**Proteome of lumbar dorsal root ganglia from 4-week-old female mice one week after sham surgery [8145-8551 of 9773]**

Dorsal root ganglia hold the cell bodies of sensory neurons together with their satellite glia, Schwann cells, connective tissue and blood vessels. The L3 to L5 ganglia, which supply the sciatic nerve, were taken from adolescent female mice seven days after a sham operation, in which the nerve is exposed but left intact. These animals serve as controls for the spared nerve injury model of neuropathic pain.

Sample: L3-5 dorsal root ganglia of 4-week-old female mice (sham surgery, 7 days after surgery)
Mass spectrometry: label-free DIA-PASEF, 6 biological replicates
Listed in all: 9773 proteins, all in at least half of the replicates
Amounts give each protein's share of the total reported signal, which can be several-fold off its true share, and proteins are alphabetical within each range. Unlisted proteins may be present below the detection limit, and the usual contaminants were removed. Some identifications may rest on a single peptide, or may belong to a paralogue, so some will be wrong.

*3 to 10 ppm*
gene	description
Abcc9	ATP-binding cassette sub-family C member 9
Abhd17c	Alpha/beta hydrolase domain-containing protein 17C
Abl1	Tyrosine-protein kinase ABL1
Abtb3	Ankyrin repeat- and BTB/POZ domain-containing protein 3
Acvr2a	Activin receptor type-2A
Adam19	Disintegrin and metalloproteinase domain-containing protein 19
Adgb	Androglobin
Adgre1	Adhesion G protein-coupled receptor E1
Adprm	Manganese-dependent ADP-ribose/CDP-alcohol diphosphatase
Aff4	AF4/FMR2 family member 4
Ahdc1	Transcription factor Gibbin
Ak6	Adenylate kinase isoenzyme 6
Akap1	A-kinase anchor protein 1, mitochondrial
Akap7	
Alkbh7	Alpha-ketoglutarate-dependent dioxygenase alkB homolog 7, mitochondrial
Amt	Aminomethyltransferase, mitochondrial
Apbb2	Amyloid beta precursor protein binding family B member 2
Apcs	Serum amyloid P-component
Aplp1	Amyloid beta precursor like protein 1
Apobr	Apolipoprotein B receptor
Apom	Apolipoprotein M
Arhgap11a	Rho GTPase-activating protein 11A
Arhgap45	Rho GTPase-activating protein 45
Arid4a	AT-rich interactive domain-containing protein 4A
Arl10	ADP-ribosylation factor-like protein 10
Arl5b	ADP-ribosylation factor-like protein 5B
Armcx5	Armadillo repeat-containing X-linked protein 5
Arnt2	Aryl hydrocarbon receptor nuclear translocator 2
Arpp21	cAMP-regulated phosphoprotein 21
Asb13	Ankyrin repeat and SOCS box protein 13
Asf1a	Histone chaperone ASF1A
Atg14	Beclin 1-associated autophagy-related key regulator
Atg4c	Cysteine protease ATG4C
B3galnt2	UDP-GalNAc:beta-1,3-N-acetylgalactosaminyltransferase 2
B9d2	B9 domain-containing protein 2
Batf2	Basic leucine zipper transcriptional factor ATF-like 2
Bcl2l14	Apoptosis facilitator Bcl-2-like protein 14
Bend6	BEN domain-containing protein 6
Bin2	Bridging integrator 2
Bmi1	Polycomb complex protein BMI-1
Bmp1	Bone morphogenetic protein 1
Bmx	Cytoplasmic tyrosine-protein kinase BMX
Bnc2	Zinc finger protein basonuclin-2
Brd1	Bromodomain-containing protein 1
Brwd1	Bromodomain and WD repeat-containing protein 1
Btk	Tyrosine-protein kinase BTK
C2	Complement C2
Camta2	Calmodulin-binding transcription activator 2
Card10	Caspase recruitment domain-containing protein 10
Casq2	Calsequestrin-2
Ccdc137	Coiled-coil domain-containing protein 137
Ccdc28b	Coiled-coil domain-containing protein 28B
Ccdc30	Coiled-coil domain-containing protein 30
Ccdc86	Coiled-coil domain-containing protein 86
Ccnd1	G1/S-specific cyclin-D1
Cdk20	Cyclin-dependent kinase 20
Cep104	Centrosomal protein of 104 kDa
Cep350	Centrosome-associated protein 350
Chgb	Secretogranin-1
Chtf18	Chromosome transmission fidelity protein 18 homolog
Clstn2	Calsyntenin-2
Cmc4	Cx9C motif-containing protein 4
Coa8	Cytochrome c oxidase assembly factor 8
Col7a1	Collagen alpha-1(VII) chain
Col8a2	Collagen alpha-2(VIII) chain
Cox18	Cytochrome c oxidase assembly protein COX18, mitochondrial
Crisp1	Cysteine-rich secretory protein 1
Crispld2	Cysteine-rich secretory protein LCCL domain-containing 2
Cry2	Cryptochrome-2
Csgalnact2	Chondroitin sulfate N-acetylgalactosaminyltransferase 2
Ctsg	Cathepsin G
Cyb561	Transmembrane ascorbate-dependent reductase CYB561
Cyp2u1	Cytochrome P450 2U1
Cys1	Cystin-1
Dact3	Dapper homolog 3
Dcp1b	mRNA-decapping enzyme 1B
Ddc	Aromatic-L-amino-acid decarboxylase
Ddr1	Epithelial discoidin domain-containing receptor 1
Ddx25	ATP-dependent RNA helicase DDX25
Ddx52	Probable ATP-dependent RNA helicase DDX52
Ddx55	ATP-dependent RNA helicase DDX55
Ddx59	Probable ATP-dependent RNA helicase DDX59
Dennd1b	DENN domain-containing protein 1B
Dennd5b	DENN domain-containing protein 5B
Desi1	Desumoylating isopeptidase 1
Dhrsx	Polyprenol dehydrogenase
Dna2/Upf1	DNA replication ATP-dependent helicase/nuclease DNA2
Dnttip1	Deoxynucleotidyltransferase terminal-interacting protein 1
Dock8	Dedicator of cytokinesis protein 8
Dsp	Desmoplakin
Dtx2	Probable E3 ubiquitin-protein ligase DTX2
Dync2i1	Cytoplasmic dynein 2 intermediate chain 1
Dync2i2	Cytoplasmic dynein 2 intermediate chain 2
Dync2li1	Cytoplasmic dynein 2 light intermediate chain 1
Dyrk1b	Dual specificity tyrosine-phosphorylation-regulated kinase 1B
Ear2	Eosinophil cationic protein 2
Efna4	Ephrin-A4
Eid2	EP300-interacting inhibitor of differentiation 2
Eif1ad	Probable RNA-binding protein EIF1AD
Elof1	Transcription elongation factor 1 homolog
Emcn	Endomucin
Epc1	Enhancer of polycomb homolog 1
Ephb1/Ephb2	Ephrin type-B receptor 1
Erf	ETS domain-containing transcription factor ERF
Eri1	3'-5' exoribonuclease 1
Ess2	Splicing factor ESS-2 homolog
Etfrf1	Electron transfer flavoprotein regulatory factor 1
Evc2	Limbin
Evpl	Envoplakin
F13b	Coagulation factor XIII B chain
Fam118a	Protein FAM118A
Fam118b	Protein FAM118B
Fam219b	Protein FAM219B
Fastkd5	FAST kinase domain-containing protein 5, mitochondrial
Fbxl3	F-box/LRR-repeat protein 3
Fbxw5	F-box/WD repeat-containing protein 5
Fgd2	FYVE, RhoGEF and PH domain-containing protein 2
Flt1	Vascular endothelial growth factor receptor 1
Flywch2	FLYWCH family member 2
Foxo1	Forkhead box protein O1
Galnt7	N-acetylgalactosaminyltransferase 7
Gas1	Growth arrest-specific protein 1
Gemin7	Gem-associated protein 7
Gid4	Glucose-induced degradation protein 4 homolog
Gjb6	Gap junction beta-6 protein
Gng4	Guanine nucleotide-binding protein G(I)/G(S)/G(O) subunit gamma-4
Gpatch1	G patch domain-containing protein 1
Gprc5c	G-protein coupled receptor family C group 5 member C
Grm1	Metabotropic glutamate receptor 1
Grm4	Metabotropic glutamate receptor 4
Gse1	Genetic suppressor element 1
Hapln4	Hyaluronan and proteoglycan link protein 4
Haus7	HAUS augmin-like complex subunit 7
Hdac5	Histone deacetylase 5
Hgfac	Hepatocyte growth factor activator serine protease
Hira	Protein HIRA
Hmg20b	SWI/SNF-related matrix-associated actin-dependent regulator of chromatin subfamily E member 1-related
Ice2	Little elongation complex subunit 2
Ifi203	Interferon-activable protein 203
Ifi30	Gamma-interferon-inducible lysosomal thiol reductase
Ifitm1	Interferon-induced transmembrane protein 1
Ift46	Intraflagellar transport protein 46 homolog
Igf2bp1	Insulin-like growth factor 2 mRNA-binding protein 1
Igfl	Insulin growth factor-like family member
Ikzf1/Ikzf2/Ikzf3	DNA-binding protein Ikaros
Ing5	Inhibitor of growth protein 5
Irak3	Interleukin-1 receptor-associated kinase 3
Irf6	Interferon regulatory factor 6
Itga2b	Integrin alpha-IIb
Itgbl1	Integrin beta-like protein 1
Jund	Transcription factor JunD
Kansl2	KAT8 regulatory NSL complex subunit 2
Kcnc1	Voltage-gated potassium channel KCNC1
Kcnh7	Voltage-gated inwardly rectifying potassium channel KCNH7
Kcnk1	Potassium channel subfamily K member 1
Kctd2	BTB/POZ domain-containing protein KCTD2
Kctd21	BTB/POZ domain-containing protein KCTD21
Kdm2a	Lysine-specific demethylase 2A
Kiaa1671	Uncharacterized protein KIAA1671
Kif21b	Kinesin-like protein KIF21B
Kif26b	Kinesin-like protein KIF26B
Klc3	Kinesin light chain 3
Klhl42	Kelch-like protein 42
Kmt2d	Histone-lysine N-methyltransferase 2D
Kndc1	Kinase non-catalytic C-lobe domain-containing protein 1
Lacc1	Purine nucleoside phosphorylase LACC1
Lcat	Phosphatidylcholine-sterol acyltransferase
Lef1/Tcf7/Tcf7l1	Lymphoid enhancer-binding factor 1
Lepr	Leptin receptor
Lin7b	Protein lin-7 homolog B
Lipt1	Lipoyl amidotransferase LIPT1, mitochondrial
Lipt2	Octanoyl-[acyl-carrier-protein]:protein N-octanoyltransferase LIPT2, mitochondrial
Lmod1	Leiomodin-1
Lpar3	Lysophosphatidic acid receptor 3
Lrp4	Low-density lipoprotein receptor-related protein 4
Lrp6	Low-density lipoprotein receptor-related protein 6
Lrrc25	Leucine-rich repeat-containing protein 25
Lrrc58	Leucine-rich repeat-containing protein 58
Lsm3	U6 snRNA-associated Sm-like protein LSm3
Lsr	Lipolysis-stimulated lipoprotein receptor
Ltv1	Protein LTV1 homolog
Luzp2	Leucine zipper protein 2
Lysmd1	LysM and putative peptidoglycan-binding domain-containing protein 1
M1ap	Meiosis 1 arrest protein
Malsu1	Mitochondrial assembly of ribosomal large subunit protein 1
Map3k12/Map3k15/Map3k5/…	Mitogen-activated protein kinase kinase kinase 12
Map3k9	Mitogen-activated protein kinase kinase kinase 9
Mapk13	Mitogen-activated protein kinase 13
Mbl2	Mannose-binding protein C
Mctp2	Multiple C2 and transmembrane domain-containing protein 2
Med11	Mediator of RNA polymerase II transcription subunit 11
Med29	Mediator of RNA polymerase II transcription subunit 29
Med7	Mediator of RNA polymerase II transcription subunit 7
Med9	Mediator of RNA polymerase II transcription subunit 9
Mef2d	Myocyte-specific enhancer factor 2D
Meioc	Meiosis-specific coiled-coil domain-containing protein MEIOC
Mettl5	rRNA N(6)-adenosine-methyltransferase METTL5
Mex3b/Mex3d	RNA-binding protein MEX3B
Mfhas1	Malignant fibrous histiocytoma-amplified sequence 1 homolog
Mgat3	Beta-1,4-mannosyl-glycoprotein 4-beta-N-acetylglucosaminyltransferase
Mlkl	Mixed lineage kinase domain-like protein
Mmp15	Matrix metalloproteinase-15
Mpped2	Metallophosphoesterase MPPED2
Mrgbp	MRG/MORF4L-binding protein
Mrm2	rRNA methyltransferase 2, mitochondrial
Mrtfa	Myocardin-related transcription factor A
Msh3	DNA mismatch repair protein Msh3
Msl1	Male-specific lethal 1 homolog
Mtfmt	Methionyl-tRNA formyltransferase, mitochondrial
Mthfs	5-formyltetrahydrofolate cyclo-ligase
Mtmr4	Phosphatidylinositol-3,5-bisphosphate 3-phosphatase MTMR4
Mup17	Major urinary protein 17
Naa11	N-alpha-acetyltransferase 11
Nat14	Probable N-acetyltransferase 14
Ndor1	NADPH-dependent diflavin oxidoreductase 1
Nfkbia	NF-kappa-B inhibitor alpha
Nfrkb	Nuclear factor related to kappa-B-binding protein
Nkapl	NKAP-like protein
Nktr	NK-tumor recognition protein
Nmrk1	Nicotinamide riboside kinase 1
Nol8	Nucleolar protein 8
Nrxn3	
Nsg2	Neuronal vesicle trafficking-associated protein 2
Nsmce1	Non-structural maintenance of chromosomes element 1 homolog
Nsmce2	E3 SUMO-protein ligase NSE2
Ntng1	Netrin-G1
Nudt13	NAD(P)H pyrophosphatase NUDT13, mitochondrial
Nudt8	Mitochondrial coenzyme A diphosphatase NUDT8
Nxt1	NTF2-related export protein 1
Ocln	Occludin
Oprm1	Mu-type opioid receptor
P3h4	Endoplasmic reticulum protein SC65
Pan2	PAN2-PAN3 deadenylation complex catalytic subunit Pan2
Paqr5	Membrane progestin receptor gamma
Paqr8	Membrane progestin receptor beta
Paxip1	PAX-interacting protein 1
Pcgf1	Polycomb group RING finger protein 1
Pclo	Protein piccolo
Pdcd7	Programmed cell death protein 7
Pde3b	cGMP-inhibited 3',5'-cyclic phosphodiesterase 3B
Pde4c	3',5'-cyclic-AMP phosphodiesterase 4C
Pde8a	High affinity cAMP-specific and IBMX-insensitive 3',5'-cyclic phosphodiesterase 8A
Peli2	E3 ubiquitin-protein ligase pellino homolog 2
Pglyrp2	N-acetylmuramoyl-L-alanine amidase
Phf8	Histone lysine demethylase PHF8
Phlda1	Pleckstrin homology-like domain family A member 1
Pif1	ATP-dependent DNA helicase PIF1
Pigl	N-acetylglucosaminyl-phosphatidylinositol de-N-acetylase
Pigx	GPI alpha-1,4-mannosyltransferase I, stabilizing subunit
Plce1	1-phosphatidylinositol 4,5-bisphosphate phosphodiesterase epsilon-1
Plekhg6	Pleckstrin homology domain-containing family G member 6
Plekhh3	Pleckstrin homology domain-containing family H member 3
Plekho1	Pleckstrin homology domain-containing family O member 1
Plppr2	Phospholipid phosphatase-related protein type 2
Pnisr	Arginine/serine-rich protein PNISR
Pnma2	Paraneoplastic antigen Ma2 homolog
Pnpla2	Patatin-like phospholipase domain-containing protein 2
Poc5	Centrosomal protein POC5
Polg2	DNA polymerase subunit gamma-2
Polr1a	DNA-directed RNA polymerase I subunit RPA1
Polr1b	DNA-directed RNA polymerase I subunit RPA2
Polr3h	DNA-directed RNA polymerase III subunit RPC8
Pop5	Ribonuclease P/MRP protein subunit POP5
Ppp1r14b	Protein phosphatase 1 regulatory subunit 14B
Ppp2r3c	Serine/threonine-protein phosphatase 2A regulatory subunit B'' subunit gamma
Ppp4r3b	Serine/threonine-protein phosphatase 4 regulatory subunit 3B
Prdm16	Histone-lysine N-methyltransferase PRDM16
Prelid3a	PRELI domain containing protein 3A
Prkd2	Serine/threonine-protein kinase D2
Pros1	Vitamin K-dependent protein S
Prr12	Proline-rich protein 12
Psd4	PH and SEC7 domain-containing protein 4
Ptov1	Prostate tumor-overexpressed gene 1 protein homolog
Ptpro	Receptor-type tyrosine-protein phosphatase O
Pus10	tRNA pseudouridine synthase Pus10
Rab27b	Ras-related protein Rab-27B
Rab30	Ras-related protein Rab-30
Rai1	Retinoic acid-induced protein 1
Rassf4	Ras association domain-containing protein 4
Rbmx2	RNA-binding motif protein, X-linked 2
Rgs19	Regulator of G-protein signaling 19
Rhod	Rho-related GTP-binding protein RhoD
Rhoq	Rho-related GTP-binding protein RhoQ
Rims1	Regulating synaptic membrane exocytosis protein 1
Rin1	Ras and Rab interactor 1
Ripk3	Receptor-interacting serine/threonine-protein kinase 3
Rnasel	2-5A-dependent ribonuclease
Rnf145	RING finger protein 145
Rnpc3	RNA-binding region-containing protein 3
Robo4	Roundabout homolog 4
Ror1	Inactive tyrosine-protein kinase transmembrane receptor ROR1
Ror2	Tyrosine-protein kinase transmembrane receptor ROR2
Rpain	RPA-interacting protein
Rpusd2	Pseudouridylate synthase RPUSD2
Rrn3	RNA polymerase I-specific transcription initiation factor RRN3
Rsbn1	Lysine-specific demethylase 9
Rusc1	AP-4 complex accessory subunit RUSC1
Rusc2	AP-4 complex accessory subunit RUSC2
Ryr1/Ryr2	Ryanodine receptor 1
Samd14	Sterile alpha motif domain-containing protein 14
Sash3	SAM and SH3 domain-containing protein 3
Scrt2	Transcriptional repressor scratch 2
Scube1	Signal peptide, CUB and EGF-like domain-containing protein 1
Sde2	Splicing regulator SDE2
Selenok	Selenoprotein K
Senp1	Sentrin-specific protease 1
Serac1	Protein SERAC1
Sez6l	Seizure 6-like protein
Shc2	SHC-transforming protein 2
Shisa3	Protein shisa-3 homolog
Sirt1	NAD-dependent protein deacetylase sirtuin-1
Ski	Ski oncogene
Slc11a2	Natural resistance-associated macrophage protein 2
Slc25a38	Mitochondrial glycine transporter
Slc26a11	Sodium-independent sulfate anion transporter
Slc26a7	Anion exchange transporter
Slc29a3	Equilibrative nucleoside transporter 3
Slc2a13	Proton myo-inositol cotransporter
Slc35c1	GDP-fucose transporter 1
Slc35g2	Solute carrier family 35 member G2
Slc4a8	Electroneutral sodium bicarbonate exchanger 1
Slc5a6	Sodium-dependent multivitamin transporter
Slc5a7	High affinity choline transporter 1
Slc6a2	Sodium-dependent noradrenaline transporter
Slc6a9	Sodium- and chloride-dependent glycine transporter 1
Slco1a4	Solute carrier organic anion transporter family member 1A4
Slco2b1	Solute carrier organic anion transporter family member 2B1
Slitrk1	SLIT and NTRK-like protein 1
Slu7	Pre-mRNA-splicing factor SLU7
Smarcad1	SWI/SNF-related matrix-associated actin-dependent regulator of chromatin subfamily A containing DEAD/H box 1
Smoc1	SPARC-related modular calcium-binding protein 1
Smurf2	E3 ubiquitin-protein ligase SMURF2
Smyd4	Protein-lysine N-methyltransferase SMYD4
Sp1	Transcription factor Sp1
Speg	Striated muscle-specific serine/threonine-protein kinase
Spen	Msx2-interacting protein
Spice1	Spindle and centriole-associated protein 1
Spint1	Kunitz-type protease inhibitor 1
Sra1	Steroid receptor RNA activator 1
St3gal3	CMP-N-acetylneuraminate-beta-1,4-galactoside alpha-2,3-sialyltransferase
St7l	Suppressor of tumorigenicity 7 protein-like
St8sia1	Alpha-N-acetylneuraminide alpha-2,8-sialyltransferase
Suds3	Sin3 histone deacetylase corepressor complex component SDS3
Sufu	Suppressor of fused homolog
Sulf2	Extracellular sulfatase Sulf-2
Supt7l	STAGA complex 65 subunit gamma
Tab2	TGF-beta-activated kinase 1 and MAP3K7-binding protein 2
Taf2	Transcription initiation factor TFIID subunit 2
Taf6	Transcription initiation factor TFIID subunit 6
Tamalin	General receptor for phosphoinositides 1-associated scaffold protein
Tango6	Transport and Golgi organization protein 6 homolog
Tasor	Protein TASOR
Tbc1d14	TBC1 domain family member 14
Tbc1d8	TBC1 domain family member 8
Tceal1	Transcription elongation factor A protein-like 1
Tesk1	Dual specificity testis-specific protein kinase 1
Tfb2m	Dimethyladenosine transferase 2, mitochondrial
Tfeb	Transcription factor EB
Tfpt	TCF3 fusion partner homolog
Tiam1	Rho guanine nucleotide exchange factor TIAM1
Tlcd1	TLC domain-containing protein 1
Tm4sf1	Transmembrane 4 L6 family member 1
Tmem106a	Transmembrane protein 106A
Tmem151a	Transmembrane protein 151A
Tmem254	Transmembrane protein 254
Tmem50a	Transmembrane protein 50A
Tmem67	Meckelin
Tnfaip8l2	Tumor necrosis factor alpha-induced protein 8-like protein 2
Tomm5	Mitochondrial import receptor subunit TOM5 homolog
Tpbg	Trophoblast glycoprotein
Tpst2	Protein-tyrosine sulfotransferase 2
Trim41	E3 ubiquitin-protein ligase TRIM41
Trim62	E3 ubiquitin-protein ligase TRIM62
Trpc4	Short transient receptor potential channel 4
Trpm4	Transient receptor potential cation channel subfamily M member 4
Tsen54	tRNA-splicing endonuclease subunit Sen54
Tspan4	Tetraspanin-4
Tspan5	Tetraspanin-5
Ttc14	Tetratricopeptide repeat protein 14
Ttc7a	Tetratricopeptide repeat protein 7A
Ttyh3	Protein tweety homolog 3
Tut1	Speckle targeted PIP5K1A-regulated poly(A) polymerase
Twsg1	Twisted gastrulation protein homolog 1
Ufsp1	Ufm1-specific protease 1
Uhmk1	Serine/threonine-protein kinase Kist
Uqcc3	Ubiquinol-cytochrome-c reductase complex assembly factor 3
Uri1	Unconventional prefoldin RPB5 interactor
Utp23	rRNA-processing protein UTP23 homolog
Utp25	U3 small nucleolar RNA-associated protein 25 homolog
Vrk2	Serine/threonine-protein kinase VRK2
Wrap73	WD repeat-containing protein WRAP73
Xkr7	XK-related protein 7
Xpr1	
Yju2	Splicing factor YJU2
Zbtb1	Zinc finger and BTB domain-containing protein 1
Zdhhc15	Palmitoyltransferase ZDHHC15
Zfyve28	Lateral signaling target protein 2 homolog
Zmat3	Zinc finger matrin-type protein 3
Znf276	Zinc finger protein 276
Znf318	Zinc finger protein 318
Znf385b	Zinc finger protein 385B
Znf451	E3 SUMO-protein ligase ZNF451
Znf536	Zinc finger protein 536
Znf652	Zinc finger protein 652
Znf687	Zinc finger protein 687
Znf740	Zinc finger protein 740
Zswim6	Zinc finger SWIM domain-containing protein 6